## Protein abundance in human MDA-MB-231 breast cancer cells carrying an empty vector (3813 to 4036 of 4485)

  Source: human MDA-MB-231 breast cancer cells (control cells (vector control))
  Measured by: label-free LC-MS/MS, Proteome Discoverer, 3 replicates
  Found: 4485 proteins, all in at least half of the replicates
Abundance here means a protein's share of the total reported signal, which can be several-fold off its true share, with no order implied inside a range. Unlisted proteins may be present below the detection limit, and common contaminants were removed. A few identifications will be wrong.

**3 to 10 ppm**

| gene | description |
| --- | --- |
| AARS2 | Alanine--tRNA ligase, mitochondrial |
| ABHD11 | sn-1-specific diacylglycerol lipase ABHD11 |
| ACOT1 | Acyl-coenzyme A thioesterase 1 |
| ADGRF5 | Adhesion G protein-coupled receptor F5 |
| AFF4 | AF4/FMR2 family member 4 |
| AFG2B | ATPase family gene 2 protein homolog B |
| AGTPBP1 | Cytosolic carboxypeptidase 1 |
| ALAD | Delta-aminolevulinic acid dehydratase |
| AP1S2 | AP-1 complex subunit sigma-2 |
| APOOL | MICOS complex subunit MIC27 |
| ARAF | Serine/threonine-protein kinase A-Raf |
| ARHGEF10 | Rho guanine nucleotide exchange factor 10 |
| ARMCX3 | Armadillo repeat-containing X-linked protein 3 |
| ARMH3 | Armadillo-like helical domain-containing protein 3 |
| ARPP19 | cAMP-regulated phosphoprotein 19 |
| ARRB1 | Beta-arrestin-1 |
| ASDURF | ASNSD1 upstream open reading frame protein |
| ASS1 | Argininosuccinate synthase |
| ATF1 | Cyclic AMP-dependent transcription factor ATF-1 |
| ATM | Serine-protein kinase ATM |
| BABAM2 | BRISC and BRCA1-A complex member 2 |
| BAG4 | BAG family molecular chaperone regulator 4 |
| BCL2L13 | Bcl-2-like protein 13 |
| BCL9L | B-cell CLL/lymphoma 9-like protein |
| BIRC6 | Dual E2 ubiquitin-conjugating enzyme/E3 ubiquitin-protein ligase BIRC6 |
| BNIP3 | BCL2/adenovirus E1B 19 kDa protein-interacting protein 3 |
| BTN2A1 | Butyrophilin subfamily 2 member A1 |
| BUD23 | 18S rRNA (guanine-N(7))-methyltransferase |
| CALCOCO2 | Calcium-binding and coiled-coil domain-containing protein 2 |
| CASP7 | Caspase-7 |
| CBX8 | Chromobox protein homolog 8 |
| CCNDBP1 | Cyclin-D1-binding protein 1 |
| CDK5 | Cyclin-dependent kinase 5 |
| CEPT1 | Choline/ethanolaminephosphotransferase 1 |
| CERS6 | Ceramide synthase 6 |
| CERT1 | Ceramide transfer protein |
| CHCHD6 | MICOS complex subunit MIC25 |
| CHPF2 | Chondroitin sulfate glucuronyltransferase |
| CLP1 | Polyribonucleotide 5'-hydroxyl-kinase Clp1 |
| CNOT11 | CCR4-NOT transcription complex subunit 11 |
| COG3 | Conserved oligomeric Golgi complex subunit 3 |
| COMMD9 | COMM domain-containing protein 9 |
| CTU2 | Cytoplasmic tRNA 2-thiolation protein 2 |
| CUTA | Protein CutA |
| DAXX | Death domain-associated protein 6 |
| DENND10 | DENN domain-containing protein 10 |
| DGUOK | Deoxyguanosine kinase, mitochondrial |
| DHX33 | ATP-dependent RNA helicase DHX33 |
| DNAJB4 | DnaJ homolog subfamily B member 4 |
| DNAJC5 | DnaJ homolog subfamily C member 5 |
| DNM3 | Dynamin-3 |
| DPH5 | Diphthine methyl ester synthase |
| EHMT2 | Histone-lysine N-methyltransferase EHMT2 |
| ELMOD2 | ELMO domain-containing protein 2 |
| ELP3 | Elongator complex protein 3 |
| ETHE1 | Persulfide dioxygenase ETHE1, mitochondrial |
| ETV6 | Transcription factor ETV6 |
| EXOC6B | Exocyst complex component 6B |
| FBXO30 | F-box only protein 30 |
| FBXO7 | F-box only protein 7 |
| FGFR3 | Fibroblast growth factor receptor 3 |
| FHIP2A | FHF complex subunit HOOK interacting protein 2A |
| FMNL3 | Formin-like protein 3 |
| FNDC3A | Fibronectin type-III domain-containing protein 3A |
| FYCO1 | FYVE and coiled-coil domain-containing protein 1 |
| GAA | Lysosomal alpha-glucosidase |
| GALC | Galactocerebrosidase |
| GCLC | Glutamate--cysteine ligase catalytic subunit |
| GGA2 | ADP-ribosylation factor-binding protein GGA2 |
| GLE1 | mRNA export factor GLE1 |
| GMEB1 | Glucocorticoid modulatory element-binding protein 1 |
| GMPR | GMP reductase 1 |
| GPN3 | GPN-loop GTPase 3 |
| GPR89B | Golgi pH regulator B |
| GSK3B | Glycogen synthase kinase-3 beta |
| GSTT2B | Glutathione S-transferase theta-2B |
| GTF2H4 | General transcription factor IIH subunit 4 |
| GTPBP10 | GTP-binding protein 10 |
| HLTF | Helicase-like transcription factor |
| IGF1R | Insulin-like growth factor 1 receptor |
| IKBKB | Inhibitor of nuclear factor kappa-B kinase subunit beta |
| INPP5K | Inositol polyphosphate 5-phosphatase K |
| INTS1 | Integrator complex subunit 1 |
| INTS7 | Integrator complex subunit 7 |
| ITPK1 | Inositol-tetrakisphosphate 1-kinase |
| JMJD1C | Probable JmjC domain-containing histone demethylation protein 2C |
| KCTD12 | BTB/POZ domain-containing protein KCTD12 |
| KCTD3 | BTB/POZ domain-containing protein KCTD3 |
| KIAA2013 | Uncharacterized protein KIAA2013 |
| KIF1B | Kinesin-like protein KIF1B |
| KIF22 | Kinesin-like protein KIF22 |
| KNTC1 | Kinetochore-associated protein 1 |
| LAMTOR1 | Ragulator complex protein LAMTOR1 |
| LANCL2 | LanC-like protein 2 |
| LCMT1 | Leucine carboxyl methyltransferase 1 |
| LENG8 | Leukocyte receptor cluster member 8 |
| LGMN | Legumain |
| LIMD1 | LIM domain-containing protein 1 |
| LRRC57 | Leucine-rich repeat-containing protein 57 |
| LSM1 | U6 snRNA-associated Sm-like protein LSm1 |
| LZIC | Protein LZIC |
| MAP3K20 | Mitogen-activated protein kinase kinase kinase 20 |
| MBLAC2 | Acyl-coenzyme A thioesterase MBLAC2 |
| MCAT | Malonyl-CoA-acyl carrier protein transacylase, mitochondrial |
| MED23 | Mediator of RNA polymerase II transcription subunit 23 |
| MED24 | Mediator of RNA polymerase II transcription subunit 24 |
| MED25 | Mediator of RNA polymerase II transcription subunit 25 |
| METTL14 | N(6)-adenosine-methyltransferase non-catalytic subunit METTL14 |
| MIER1 | Mesoderm induction early response protein 1 |
| MINDY3 | Ubiquitin carboxyl-terminal hydrolase MINDY-3 |
| MMS22L | Protein MMS22-like |
| MOB3A | MOB kinase activator 3A |
| MOSPD2 | Motile sperm domain-containing protein 2 |
| MPC2 | Mitochondrial pyruvate carrier 2 |
| MPP1 | 55 kDa erythrocyte membrane protein |
| MRC2 | C-type mannose receptor 2 |
| MRPL35 | Large ribosomal subunit protein bL35m |
| MRPL50 | Large ribosomal subunit protein mL50 |
| MRPL55 | Large ribosomal subunit protein mL55 |
| MRPS17 | Small ribosomal subunit protein uS17m |
| MSMO1 | Methylsterol monooxygenase 1 |
| MSTO1 | Protein misato homolog 1 |
| MTR | Methionine synthase |
| MYO1E | Unconventional myosin-Ie |
| NACC1 | Nucleus accumbens-associated protein 1 |
| NADK2 | NAD kinase 2, mitochondrial |
| NAPRT | Nicotinate phosphoribosyltransferase |
| NAT14 | Probable N-acetyltransferase 14 |
| NAV3 | Neuron navigator 3 |
| NCDN | Neurochondrin |
| NFYC | Nuclear transcription factor Y subunit gamma |
| NGDN | Neuroguidin |
| NIPBL | Nipped-B-like protein |
| NISCH | Nischarin |
| NMNAT1 | Nicotinamide/nicotinic acid mononucleotide adenylyltransferase 1 |
| NOP10 | H/ACA ribonucleoprotein complex subunit 3 |
| NUDT15 | Nucleotide triphosphate diphosphatase NUDT15 |
| OSBPL11 | Oxysterol-binding protein-related protein 11 |
| OSBPL2 | Oxysterol-binding protein-related protein 2 |
| PALS1 | Protein PALS1 |
| PANK4 | 4'-phosphopantetheine phosphatase |
| PARG | Poly(ADP-ribose) glycohydrolase |
| PCIF1 | mRNA (2'-O-methyladenosine-N(6)-)-methyltransferase |
| PDE6D | Retinal rod rhodopsin-sensitive cGMP 3',5'-cyclic phosphodiesterase subunit delta |
| PEX5 | Peroxisomal targeting signal 1 receptor |
| PFN2 | Profilin-2 |
| PHLDA1 | Pleckstrin homology-like domain family A member 1 |
| PHRF1 | PHD and RING finger domain-containing protein 1 |
| PIK3R4 | Phosphoinositide 3-kinase regulatory subunit 4 |
| PMM1 | Phosphomannomutase 1 |
| POLR2G | DNA-directed RNA polymerase II subunit RPB7 |
| PPM1A | Protein phosphatase 1A |
| PPOX | Protoporphyrinogen oxidase |
| PRAF2 | PRA1 family protein 2 |
| PRCP | Lysosomal Pro-X carboxypeptidase |
| PSME4 | Proteasome activator complex subunit 4 |
| PTPRF | Receptor-type tyrosine-protein phosphatase F |
| PTS | 6-pyruvoyl tetrahydrobiopterin synthase |
| PYCARD | Apoptosis-associated speck-like protein containing a CARD |
| RAB24 | Ras-related protein Rab-24 |
| RABEP1 | Rab GTPase-binding effector protein 1 |
| RANBP9 | Ran-binding protein 9 |
| RAP1A | Ras-related protein Rap-1A |
| RAPGEF6 | Rap guanine nucleotide exchange factor 6 |
| RBL1 | Retinoblastoma-like protein 1 |
| RBM12B | RNA-binding protein 12B |
| RBMX2 | RNA-binding motif protein, X-linked 2 |
| RBMXL1 | RNA binding motif protein, X-linked-like-1 |
| RDH13 | Retinol dehydrogenase 13 |
| RIGI | Antiviral innate immune response receptor RIG-I |
| RILPL1 | RILP-like protein 1 |
| RPP38 | Ribonuclease P protein subunit p38 |
| RPS19BP1 | Active regulator of SIRT1 |
| RPTOR | Regulatory-associated protein of mTOR |
| RRP36 | Ribosomal RNA processing protein 36 homolog |
| RRP8 | Ribosomal RNA-processing protein 8 |
| RSL24D1 | Probable ribosome biogenesis protein RLP24 |
| RWDD4 | RWD domain-containing protein 4 |
| SCD | Stearoyl-CoA desaturase |
| SDSL | Serine dehydratase-like |
| SERPINB2 | Plasminogen activator inhibitor 2 |
| SETX | Probable helicase senataxin |
| SGTB | Small glutamine-rich tetratricopeptide repeat-containing protein beta |
| SIL1 | Nucleotide exchange factor SIL1 |
| SIN3B | Paired amphipathic helix protein Sin3b |
| SLC25A15 | Mitochondrial ornithine transporter 1 |
| SLC25A32 | Solute carrier family 25 member 32 |
| SLC30A9 | Proton-coupled zinc antiporter SLC30A9, mitochondrial |
| SMARCD2 | SWI/SNF-related matrix-associated actin-dependent regulator of chromatin subfamily D member 2 |
| SMIM12 | Small integral membrane protein 12 |
| SNX4 | Sorting nexin-4 |
| STAU2 | Double-stranded RNA-binding protein Staufen homolog 2 |
| STRN4 | Striatin-4 |
| SUGP1 | SURP and G-patch domain-containing protein 1 |
| TAF8 | Transcription initiation factor TFIID subunit 8 |
| TASOR | Protein TASOR |
| TBL1X | F-box-like/WD repeat-containing protein TBL1X |
| TGFB1I1 | Transforming growth factor beta-1-induced transcript 1 protein |
| TGFB2 | Transforming growth factor beta-2 proprotein |
| TGFBRAP1 | Transforming growth factor-beta receptor-associated protein 1 |
| TMEM63B | Mechanosensitive cation channel TMEM63B |
| TMUB1 | Transmembrane and ubiquitin-like domain-containing protein 1 |
| TPM2 | Tropomyosin beta chain |
| TRMT1L | tRNA (guanine(27)-N(2))-dimethyltransferase |
| TRNT1 | CCA tRNA nucleotidyltransferase 1, mitochondrial |
| TSEN34 | tRNA-splicing endonuclease subunit Sen34 |
| TTC19 | Tetratricopeptide repeat protein 19, mitochondrial |
| TTK | Dual specificity protein kinase TTK |
| UBE2D3 | Ubiquitin-conjugating enzyme E2 D3 |
| UBE2E1 | Ubiquitin-conjugating enzyme E2 E1 |
| UBQLN4 | Ubiquilin-4 |
| URGCP | Up-regulator of cell proliferation |
| VCPIP1 | Deubiquitinating protein VCPIP1 |
| VIRMA | Protein virilizer homolog |
| VKORC1L1 | Vitamin K epoxide reductase complex subunit 1-like protein 1 |
| VPS51 | Vacuolar protein sorting-associated protein 51 homolog |
| VPS52 | Vacuolar protein sorting-associated protein 52 homolog |
| VTI1A | Vesicle transport through interaction with t-SNAREs homolog 1A |
| XPO4 | Exportin-4 |
| ZC2HC1A | Zinc finger C2HC domain-containing protein 1A |
| ZDHHC5 | Palmitoyltransferase ZDHHC5 |
| ZFAND1 | AN1-type zinc finger protein 1 |
| ZNF512 | Zinc finger protein 512 |
| ZNF638 | Zinc finger protein 638 |